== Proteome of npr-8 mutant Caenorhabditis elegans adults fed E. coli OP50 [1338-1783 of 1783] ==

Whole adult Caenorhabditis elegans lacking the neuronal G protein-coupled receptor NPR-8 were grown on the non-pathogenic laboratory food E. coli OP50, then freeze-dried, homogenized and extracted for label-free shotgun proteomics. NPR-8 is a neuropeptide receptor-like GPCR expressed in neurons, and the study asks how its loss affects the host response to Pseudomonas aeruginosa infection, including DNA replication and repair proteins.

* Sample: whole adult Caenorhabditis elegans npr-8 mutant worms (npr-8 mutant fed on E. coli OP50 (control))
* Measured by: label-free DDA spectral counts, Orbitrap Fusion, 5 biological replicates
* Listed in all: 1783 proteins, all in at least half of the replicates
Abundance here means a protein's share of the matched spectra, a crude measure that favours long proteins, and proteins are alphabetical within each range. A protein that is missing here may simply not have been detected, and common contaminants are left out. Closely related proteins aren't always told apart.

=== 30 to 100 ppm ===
* Association with the SNF1 complex (ASC) domain-containing protein (aakb-2)
* CBS domain-containing protein (aakg-2)
* sn-1-specific diacylglycerol lipase ABHD11 (abhd-11.2)
* SH3 domain-containing protein (abi-1)
* Acyl-CoA dehydrogenase family member 11 (acds-10)
* Acyl-coenzyme A oxidase acox-3 (acox-3)
* long-chain-fatty-acid--CoA ligase (acs-4)
* AGEF-1, isoform a (agef-1)
* AIN-2, isoform d (ain-2)
* Serine/threonine-protein kinase akt-1 (akt-1)
* Protein argonaute (alg-1)
* Fe2OG dioxygenase domain-containing protein (alkb-8)
* DNA-directed RNA polymerase II subunit RPB1 (ama-1)
* Alpha-mannosidase (aman-1)
* N-acetyltransferase domain-containing protein (anat-1)
* Anillin-like protein 1 (ani-1)
* AP-1 complex subunit gamma (apg-1)
* Probable actin-related protein 2/3 complex subunit 2 (arx-4)
* Probable actin-related protein 2/3 complex subunit 4 (arx-6)
* ASNS-2, isoform a (asns-2)
* Autophagy-related protein 3 (atg-3)
* Probable uridine-cytidine kinase (B0001.4)
* ATP-dependent RNA helicase (B0511.6)
* Bublin coiled-coil protein (bbln-1)
* Beta carbonic anhydrase 1 (bca-1)
* BCA-2, isoform d (bca-2)
* Bromodomain-containing protein bet-1 (bet-1)
* Kinesin-like protein (bmk-1)
* Protein BUD31 homolog (bud-31)
* Charged multivesicular body protein 2b (C01A2.4)
* C01B10.6, isoform a (C01B10.6)
* Aldose 1-epimerase (C01B4.6)
* Citramalyl-CoA lyase, mitochondrial (C01G10.7)
* Uncharacterized protein (C01G8.1)
* RRM domain-containing protein (C02B10.4)
* Uncharacterized GTP-binding protein C02F5.3 (C02F5.3)
* Aminoacylase-1 (C10C5.3)
* TIL domain-containing protein (C10G8.4)
* PUA domain-containing protein (C11D2.7)
* C14H10.3, isoform a (C14H10.3)
* Probable peptidyl-tRNA hydrolase 2 (C24G6.8)
* Protein FMC1 homolog (C29E4.12)
* CHK kinase-like domain-containing protein (C29F7.2)
* Uncharacterized protein C29G2.6 (C29G2.6)
* C30H6.7, isoform a (C30H6.7)
* protein-disulfide reductase (C30H6.8)
* Ethylmalonyl-CoA decarboxylase (C32E8.9)
* C33A12.3, isoform a (C33A12.3)
* Protein HTATIP2 (C33F10.14)
* C36E6.1, isoform b (C36E6.1)
* C37H5.13, isoform a (C37H5.13)
* Cystatin domain-containing protein (C39B5.5)
* Uncharacterized protein C44B7.5 (C44B7.5)
* NudC domain-containing protein 1 (C44E4.5)
* Neuropeptide-Like Protein (C45B2.2)
* Uncharacterized protein C45G9.5 (C45G9.5)
* Phosphoribosyltransferase domain-containing protein (C47B2.2)
* C49C3.4, isoform a (C49C3.4)
* Uridine diphosphate glucose pyrophosphatase NUDT14 (C50F4.16)
* Leucine-rich repeat-containing protein (C56A3.5)
* Putative carbonic anhydrase 3 (cah-3)
* Adenylyl cyclase-associated protein (cas-2)
* Striatin N-terminal domain-containing protein (cash-1)
* Coiled-coil and C2 domain-containing protein 1-like (ccct-1)
* Cell division control protein 42 homolog (cdc-42)
* Cell division cycle 5-like protein (cdc-5l)
* Cell division cycle protein 73 (cdc-73)
* Cytidine deaminase (cdd-1)
* Histone RNA hairpin-binding protein (cdl-1)
* Dienelactone hydrolase domain-containing protein (CELE_D1022.4)
* D1054.3, isoform a (CELE_D1054.3)
* D1086.11, isoform b (CELE_D1086.11)
* DUF3456 domain-containing protein (CELE_F01F1.15)
* Ribokinase (CELE_F07A11.5)
* DUF38 domain-containing protein (CELE_F10A3.17)
* NADH:flavin oxidoreductase/NADH oxidase N-terminal domain-containing protein (CELE_F17A9.5)
* Aspartate dehydrogenase domain-containing protein (CELE_F17C8.9)
* TransThyretin-Related family domain (CELE_F17E9.4)
* F22G12.4, isoform a (CELE_F22G12.4)
* GLOBIN domain-containing protein (CELE_F23D12.11)
* CYTH domain-containing protein (CELE_F35D11.4)
* F37C4.6, isoform a (CELE_F37C4.6)
* Craniofacial development protein 1 (CELE_F39H11.1)
* NADAR domain-containing protein (CELE_F40F8.11)
* DUF2013 domain-containing protein (CELE_F41G3.6)
* PH domain-containing protein (CELE_F42C5.9)
* B30.2/SPRY domain-containing protein (CELE_F45D11.15)
* F45F2.9, isoform b (CELE_F45F2.9)
* WD_REPEATS_REGION domain-containing protein (CELE_F49D11.10)
* ZP domain-containing protein (CELE_F52E1.14)
* Fucose-specific lectin (CELE_F52E4.5)
* Ribosomal L1 domain-containing protein (CELE_F53F4.11)
* F53H1.4, isoform a (CELE_F53H1.4)
* Dentin sialophosphoprotein-like (CELE_F56D5.6)
* Putative rRNA methyltransferase (CELE_H06I04.3)
* CUB domain-containing protein (CELE_H34I24.2)
* DNA-binding protein (CELE_K01D12.15)
* ADP-ribosylation factor GTPase-activating protein 1 (CELE_K02B12.7)
* DNA polymerase V (CELE_K04C2.2)
* WD_REPEATS_REGION domain-containing protein (CELE_K05C4.5)
* Carboxylic ester hydrolase (CELE_K07C11.4)
* NADP-dependent oxidoreductase domain-containing protein (CELE_K07C5.2)
* LLC1.2, isoform a (CELE_LLC1.2)
* M01B12.4, isoform c (CELE_M01B12.4)
* M04F3.4, isoform a (CELE_M04F3.4)
* Asparagine synthetase domain-containing protein (CELE_M18.3)
* Papain family cysteine protease (CELE_R09F10.1)
* DeHydrogenases, Short chain (CELE_R119.3)
* T03D8.6, isoform b (CELE_T03D8.6)
* L-aminoadipate-semialdehyde dehydrogenase-phosphopantetheinyl transferase (CELE_T04G9.4)
* T20D3.3, isoform c (CELE_T20D3.3)
* BPTI/Kunitz inhibitor domain-containing protein (CELE_T21D12.12)
* G-patch domain-containing protein (CELE_T23G7.3)
* YitH/HolE acetyltransferase (GNAT) domain-containing protein (CELE_T24A6.20)
* 60S ribosomal export protein NMD3 (CELE_T25G3.3)
* Molybdopterin synthase catalytic subunit (CELE_T27A3.6)
* tRNA (adenine(58)-N(1))-methyltransferase catalytic subunit TRMT61A (CELE_W02A11.1)
* W03F11.1, isoform a (CELE_W03F11.1)
* Galectin (CELE_W04B5.3)
* Protein phosphatase (CELE_W09D10.4)
* Y105C5A.8, isoform a (CELE_Y105C5A.8)
* BolA-like protein 3 (CELE_Y105E8A.11)
* Y111B2A.12, isoform a (CELE_Y111B2A.12)
* hydroxyacylglutathione hydrolase (CELE_Y17G7B.3)
* Y32F6A.5, isoform a (CELE_Y32F6A.5)
* Protein-tyrosine-phosphatase (CELE_Y41D4A.5)
* Y43F8B.1, isoform d (CELE_Y43F8B.1)
* DNA polymerase (CELE_Y47D3A.29)
* BPTI/Kunitz inhibitor domain-containing protein (CELE_Y49G5A.1)
* ADF-H domain-containing protein (CELE_Y50D7A.10)
* Polysaccharide biosynthesis domain-containing protein (CELE_Y54E5A.5)
* Acyl carrier protein (CELE_Y56A3A.19)
* Y56A3A.7, isoform a (CELE_Y56A3A.7)
* Uncharacterized protein (CELE_Y57E12AL.6)
* Cytidyltransferase-like domain-containing protein (CELE_Y65B4A.8)
* Y69A2AR.16, isoform a (CELE_Y69A2AR.16)
* Y71G10AL.1, isoform b (CELE_Y71G10AL.1)
* Serine/threonine-protein phosphatase 2A activator (CELE_Y71H2AM.20)
* Y82E9BR.14, isoform b (CELE_Y82E9BR.14)
* YitH/HolE acetyltransferase (GNAT) domain-containing protein (CELE_ZK228.3)
* GH18 domain-containing protein (chil-10)
* Iron-binding zinc finger CDGSH type domain-containing protein (cisd-3.2)
* CKC-1, isoform a (ckc-1)
* C-type lectin domain-containing protein (clec-1)
* C-type lectin domain-containing protein (clec-150)
* C-type lectin domain-containing protein (clec-266)
* C-type lectin domain-containing protein (clec-50)
* C-type LECtin (clec-63)
* C-type lectin domain-containing protein 88 (clec-88)
* C-type lectin domain-containing protein 91 (clec-91)
* Calponin-like protein clik-2 (clik-2)
* CLP-7, isoform a (clp-7)
* Ubiquinone biosynthesis monooxygenase COQ6, mitochondrial (coq-6)
* Atypical kinase coq-8, mitochondrial (coq-8)
* Cleavage stimulation factor 50 kDa subunit (cpf-1)
* RRM domain-containing protein (cpf-2)
* Chromosome segregation and cytokinesis defective protein 1 (csc-1)
* Cullin-2 (cul-2)
* Spliceosome-associated protein CWC15 homolog (cwc-15)
* Peptidyl-prolyl cis-trans isomerase E (cyn-13)
* Cytochrome b5 (cytb-5.1)
* PID domain-containing protein (dab-1)
* Dauer abnormal formation protein 25 (daf-25)
* Defective in cullin neddylation protein 1 (dcn-1)
* Transcription factor dcp-66 (dcp-66)
* m7GpppX diphosphatase (dcs-1)
* DNA damage-binding protein 1 (ddb-1)
* Probable ATP-dependent RNA helicase DDX23 (ddx-23)
* Putative dihydrofolate reductase (dhfr-1)
* Dihydropyrimidinase 2 (dhp-2)
* Dehydrogenase/reductase SDR family member 4 (dhrs-4)
* L-xylulose reductase (dhs-21)
* Protein dhs-3 (dhs-3)
* Charged multivesicular body protein 1b (did-2)
* Probable exosome complex exonuclease RRP44 (dis-3)
* DyNactin Complex component (dnc-3)
* Dynactin subunit 4 (dnc-4)
* Auxilin (dnj-25)
* DNJ-30, isoform a (dnj-30)
* Nucleotide PPase (dod-18)
* Prolyl 4-hydroxylase subunit alpha-1 (dpy-18)
* Helicase ATP-binding domain-containing protein (drh-3)
* Thymidylate kinase (dtmk-1)
* DUR-1, isoform k (dur-1)
* Adenylate kinase isoenzyme 6 homolog (E02H1.6)
* EHS-1 (ehs-1)
* Eukaryotic translation initiation factor 4C (eif-1.a)
* Translation initiation factor eIF2B subunit epsilon (eif-2bepsilon)
* Elongator complex protein 2 (elpc-2)
* EMB-4, isoform a (emb-4)
* Suppressor of Ty 6 homolog (emb-5)
* NADPH--cytochrome P450 reductase (emb-8)
* EPN-1, isoform a (epn-1)
* Ethanolamine-phosphate phospho-lyase homolog 1 (eppl-1)
* Chloride intracellular channel exc-4 (exc-4)
* Chloride intracellular channel exl-1 (exl-1)
* Exoribonuclease phosphorolytic domain-containing protein (exos-4.2)
* EXOS-9, isoform a (exos-9)
* Uncharacterized protein F09G8.7 (F09G8.7)
* Zinc finger CCCH domain-containing protein 15 homolog (F27D4.4)
* Inositol hexakisphosphate and diphosphoinositol-pentakisphosphate kinase (F46F11.1)
* Translation machinery-associated protein 7 homolog (F49C12.11)
* Uncharacterized protein F54C8.7 (F54C8.7)
* Enolase-phosphatase E1 (F58H1.3)
* N-acetylglucosamine-6-phosphate deacetylase (F59B2.3)
* Oxaloacetate tautomerase fahd-1, mitochondrial (fahd-1)
* Fatty-acid and retinol-binding protein 1 (far-3)
* fbxa-72
* RNA polymerase II subunit A C-terminal domain phosphatase (fcp-1)
* Farnesyl pyrophosphate synthase (fdps-1)
* Protein phosphatase fem-2 (fem-2)
* Protein farnesyltransferase/geranylgeranyltransferase type-1 subunit alpha (fnta-1)
* Frataxin, mitochondrial (frh-1)
* RNA-binding protein FUS (fust-1)
* Gastrulation defective protein 1 (gad-1)
* Golgi-specific brefeldin A-resistance guanine nucleotide exchange factor 1 homolog (gbf-1)
* E3 SUMO-protein ligase gei-17 (gei-17)
* GDP-L-fucose synthase (ger-1)
* ET module (gfi-1)
* Female germline-specific tumor suppressor gld-1 (gld-1)
* Trehalose-phosphatase (gob-1)
* GPN-loop GTPase 1 (gop-2)
* Ground-like domain-containing protein (grd-10)
* Glutamate-rich WD repeat-containing protein 1 (grwd-1)
* Serine/threonine-protein phosphatase PP1-gamma (gsp-3/gsp-4)
* glutathione transferase (gst-20)
* glutathione transferase (gst-24)
* glutathione transferase (gst-39)
* Probable glutathione S-transferase 6 (gst-6)
* Histone acetyltransferase type B catalytic subunit (hat-1)
* Structural maintenance of chromosomes protein 1 (him-1)
* Histone H2A (his-3)
* High mobility group protein hmg-12 (hmg-12)
* FACT complex subunit ssrp1-B (hmg-3)
* Zinc phosphodiesterase ELAC protein 2 homolog (hoe-1)
* ATP synthase subunit epsilon, mitochondrial (hpo-18)
* CCA tRNA nucleotidyltransferase 1, mitochondrial (hpo-31)
* Hypersensitive to pore-forming toxin protein 40 (hpo-40)
* Argonaute protein hrde-1 (hrde-1)
* Aspartic protease 10 (hrg-7)
* Intracellular phospholipase A1 (ipla-1)
* Probable type I inositol 1,4,5-trisphosphate 5-phosphatase (ipp-5)
* Chromatin-remodeling complex ATPase chain isw-1 (isw-1)
* ITSN-1, isoform a (itsn-1)
* UPF0046 protein K07C11.7 (K07C11.7)
* cAMP-dependent protein kinase catalytic subunit (kin-1)
* Casein kinase II subunit beta (kin-10)
* Laminin-like protein lam-2 (lam-2)
* Fatty acid-binding protein homolog 1 (lbp-1)
* Fatty acid-binding protein homolog 4 (lbp-4)
* GSKIP domain-containing protein (lelo-1)
* Rho-associated protein kinase let-502 (let-502)
* LIM-9 isoform (lim-9)
* Lissencephaly-1 homolog (lis-1)
* LMD-3, isoform c (lmd-3)
* Lamin-1 (lmn-1)
* Ragulator complex protein LAMTOR2 homolog (lmtr-2)
* NADH dehydrogenase [ubiquinone] iron-sulfur protein 4, mitochondrial (lpd-5)
* Pescadillo homolog (lpd-7)
* LRRCT domain-containing protein (lron-7)
* U6 snRNA-associated Sm-like protein LSm1 (lsm-1)
* Probable U6 snRNA-associated Sm-like protein LSm4 (lsm-4)
* Lysozyme-like protein 1 (lys-1)
* Microtubule-associated protein futsch (maph-1.3)
* Ankyrin repeat and KH domain-containing protein mask-1 (mask-1)
* MOG interacting and ectopic P-granules protein 1 (mep-1)
* Mitotic chromosome and X-chromosome-associated protein mix-1 (mix-1)
* Leucine-rich PPR motif-containing protein, mitochondrial (mma-1)
* Corrinoid adenosyltransferase MMAB (mmab-1)
* MoaB/Mog domain-containing protein (moc-1)
* Monensin-resistant homolog 2 (mon-2)
* Mitogen-activated protein kinase mpk-1 (mpk-1)
* Mitochondrial-processing peptidase subunit alpha (mppa-1)
* Mitochondrial-processing peptidase subunit beta (mppb-1)
* Putative thiosulfate sulfurtransferase mpst-1 (mpst-1)
* Mortality factor related protein 1 (mrg-1)
* Mitochondrial Ribosomal Protein, Large (mrpl-12)
* Small ribosomal subunit protein uS10m (mrps-10)
* Small ribosomal subunit protein bS16m (mrps-16)
* Small ribosomal subunit protein mS23 (mrps-23)
* Small ribosomal subunit protein mS26 (mrps-26)
* Mitochondrial Ribosomal Protein, Small (mrps-34)
* Small ribosomal subunit protein uS7m (mrps-7)
* DNA mismatch repair proteins mutS family domain-containing protein (msh-2)
* DNA mismatch repair protein (msh-6)
* Metallothionein-1 (mtl-1)
* Myosin-3 (myo-3)
* MYOsin heavy chain structural genes (myo-5)
* Zinc metalloproteinase nas-11 (nas-11)
* Protein NASP homolog 1 (nasp-1)
* Neuronal calcium sensor 2 (ncs-2)
* Putative nudix hydrolase 7 (ndx-7)
* Neprilysin-1 (nep-1)
* Nitrilase and fragile histidine triad fusion protein NitFhit (nft-1)
* NFU1 iron-sulfur cluster scaffold homolog, mitochondrial (nfu-1)
* NOmpA Homolog (Drosophila nompA: no mechanoreceptor potential A) (noah-1)
* Nsp1_C domain-containing protein (npp-11)
* Nucleoporin SEH1 (npp-18)
* Nicotinate phosphoribosyltransferase (nprt-1)
* DUF19 domain-containing protein (nspg-13)
* DUF19 domain-containing protein (nspg-14)
* Nematode Specific Peptide family (nsph-3.1)
* Nematode Specific Peptide family (nsph-4.2)
* 26S rRNA (cytosine-C(5))-methyltransferase nsun-1 (nsun-1)
* NTL-2, isoform a (ntl-2)
* NTL-3, isoform a (ntl-3)
* Nuclear RNA export factor 1 (nxf-1)
* protein-disulfide reductase (nxnr-1)
* SPARC (ost-1)
* Polyadenylate-binding protein (pab-2)
* Serine/threonine-protein kinase par-1 (par-1)
* Partitioning defective protein 6 (par-6)
* PARS-2, isoform a (pars-2)
* Protein PAT1 homolog 1 (patr-1)
* Polyadenylation and cleavage factor homolog 11 (pcf-11)
* Prolyl carboxy peptidase like protein 5 (pcp-5)
* ethanolamine-phosphate cytidylyltransferase (pcyt-2.1)
* DAO domain-containing protein (pdpr-1)
* Putative pyridoxal kinase (pdxk-1)
* 6-phosphofructo-2-kinase/fructose-2,6-bisphosphatase (pfkb-1.2)
* Serine/threonine-protein phosphatase Pgam5, mitochondrial (pgam-5)
* Peptidyl-prolyl cis-trans isomerase (pinn-4)
* PLRG-1, isoform a (plrg-1)
* Protein Phosphatase Four Regulatory subunit (ppfr-2)
* 1-phosphatidylinositol-5-phosphate 4-kinase (ppk-2)
* PPTR-2, isoform c (pptr-2)
* Polyglutamine-repeat protein pqn-41 (pqn-41)
* PRMT-3, isoform a (prmt-3)
* Protein arginine N-methyltransferase 5 (prmt-5)
* Pre-RNA processing 21 (prp-21)
* U4/U6 small nuclear ribonucleoprotein Prp31 (prp-31)
* Matrin-type domain-containing protein (prp-9)
* Probable 26S proteasome non-ATPase regulatory subunit 9 (psmd-9)
* Tyrosine-protein phosphatase non-receptor type ptp-2 (ptp-2)
* 5C820 (pud-3)
* Peroxidasin homolog pxn-1 (pxn-1)
* Glutamine-dependent NAD(+) synthetase (qns-1)
* R151.8A protein (R151.8A)
* Ras-related protein Rab-10 (rab-10)
* Ras-related protein Rab-35 (rab-35)
* Ras-related protein Rab-7a (rab-7)
* RAGC-1, isoform a (ragc-1)
* RanBD1 domain-containing protein (ran-5)
* DEAD-box ATP-dependent RNA helicase rde-12 (rde-12)
* Replication factor C subunit 4 (rfc-4)
* NEDD8-activating enzyme E1 catalytic subunit (rfl-1)
* CID domain-containing protein (rif-1.1)
* RRM domain-containing protein (rnp-2)
* RNA-binding protein RO60 (rop-1)
* DNA-directed RNA polymerases I and III subunit RPAC1 (rpac-40)
* DNA-directed RNA polymerase RpoA/D/Rpb3-type domain-containing protein (rpb-3)
* RNA polymerase Rpb4/RPC9 core domain-containing protein (rpb-4)
* DNA-directed RNA polymerase (rpoa-1)
* Ribosome biogenesis regulatory protein homolog (rrsr-1)
* Ribosomal protein S6 kinase beta (rsks-1)
* Probable splicing factor, arginine/serine-rich 1 (rsp-1)
* Suppressor of aph-1 (sao-1)
* Serine/threonine-protein phosphatase 6 regulatory subunit (saps-1)
* SARS-2, isoform a (sars-2)
* Nipped-B-like protein scc-2 (scc-2)
* Succinate dehydrogenase [ubiquinone] iron-sulfur subunit, mitochondrial (sdhb-1)
* Sex muscle abnormal protein 5 (sem-5)
* protein-histidine N-methyltransferase (set-27)
* SET domain-containing protein (set-29)
* SKPO-3, isoform a (skpo-3)
* Skp1-related protein (skr-8)
* Sec1 family domain-containing protein 1 (sly-1)
* Arf-GAP domain-containing protein (smap-1)
* SMK-1, isoform a (smk-1)
* Synaptobrevin-1 (snb-1)
* SWI/SNF Subunit INI1 DNA binding domain-containing protein (snfc-5)
* PX domain-containing protein (snx-1)
* Spindle-defective protein 5 (spd-5)
* V-type proton ATPase subunit B 2 (spe-5)
* Saposin B-type domain-containing protein (spp-14)
* Suppressor of presenilin-2 (spr-2)
* SXP/RAL-2 family protein Ani s 5-like cation-binding domain-containing protein (srlf-31)
* SXP/RAL-2 family protein Ani s 5-like cation-binding domain-containing protein (srlf-34)
* Serpin domain-containing protein (srp-2)
* Serine or cysteine protease inhibitor (srp-6)
* SRP-7, isoform d (srp-7)
* Signal transducing adapter molecule 1 (stam-1)
* SWI/SNF chromatin-remodeling accessory subunit 2 (swsn-2.2)
* HMG box domain-containing protein (swsn-3)
* SWI/SNF chromatin remodeling complex core catalytic subunit swsn-4 (swsn-4)
* Leucine-rich repeat-containing protein let-4 (sym-1)
* Suppressor of zyg-1 protein 20 (szy-20)
* PHAF1 protein T01G9.2 (T01G9.2)
* Glucosamine-6-phosphate deaminase (T03F6.3)
* Putative RNA polymerase II transcriptional coactivator (T13F2.2)
* Putative transcription elongation factor S-II (T24H10.1)
* Transcriptional regulatory protein (taco-1)
* Pre-rRNA-processing protein TSR1 homolog (tag-151)
* mRNA cap guanine-N(7) methyltransferase (tag-72)
* TAG-96, isoform a (tag-96)
* Ribosome-binding protein 1 (tcc-1)
* TEP1-F (tep-1)
* THUMP domain-containing protein (thum-1)
* Probable mitochondrial import inner membrane translocase subunit tin-44 (tin-44)
* CUE domain-containing protein (tli-1)
* TLN-1, isoform a (tln-1)
* Transducer of Cdc42-dependent actin assembly protein 1 homolog (toca-1)
* Antitoxin (tpan-1)
* Alpha,alpha-trehalose-phosphate synthase [UDP-forming] 2 (tps-2)
* TPX2-related alternative variant a (tpxl-1)
* tRNA (adenine(58)-N(1))-methyltransferase non-catalytic subunit TRM6 (trmt-6)
* Probable thioredoxin-2 (trx-2)
* Transcription initiation factor IIB (ttb-1)
* Tetratricopeptide repeat protein 36 (ttc-36)
* Transthyretin-like family protein (ttr-17)
* Transthyretin-like protein 46 (ttr-46)
* Transthyretin-like family protein (ttr-47)
* Cytoplasmic tRNA 2-thiolation protein 1 (tut-1)
* Twinfilin (twf-2)
* Thioredoxin domain-containing protein 9 (txdc-9)
* Ubiquitin-like modifier-activating enzyme 5 (uba-5)
* Ubiquitin-conjugating enzyme E2 1 (ubc-1)
* Ubiquitin carboxyl-terminal hydrolase (ubh-1)
* Ubiquitin carboxyl-terminal hydrolase (ubh-3)
* E3 ubiquitin-protein ligase UBR5 (ubr-5)
* Peptidase_M16 domain-containing protein (ucr-2.1)
* NEDD8-activating enzyme E1 regulatory subunit (ula-1)
* Ras-related protein Rab-2 (unc-108)
* Protein unc-33 (unc-33)
* Calcium/calmodulin-dependent protein kinase type II (unc-43)
* UNC-45 (unc-45)
* valine--tRNA ligase (vars-1)
* V-type proton ATPase subunit S1 (vha-19)
* Major sperm protein (vpr-1)
* Charged multivesicular body protein 3 (vps-24)
* Vacuolar protein sorting-associated protein 26 (vps-26)
* Vacuolar protein sorting-associated protein 29 (vps-29)
* Enoyl-[acyl-carrier-protein] reductase, mitochondrial (W09H1.5)
* xanthine dehydrogenase (xdh-1)
* Exportin-7 (xpo-7)
* 5'-3' exoribonuclease 2 homolog (xrn-2)
* PAW domain-containing protein Y50D4B.3 (Y50D4B.3)
* E3 ubiquitin-protein ligase listerin (Y54E10A.11)
* Putative phospholipase B-like 3 (Y54F10AM.8)
* FAM172 family protein homolog Y75B8A.31 (Y75B8A.31)
* DZF domain-containing protein (zfr-1)
* Zwei Ig domain protein zig-7 (zig-7)
* Translation initiation factor eIF2B subunit alpha (ZK1098.4)
* Uncharacterized protein ZK1320.3 (ZK1320.3)
* Peptidase metallopeptidase domain-containing protein (zmp-4)
* C2H2-type domain-containing protein (znf-622)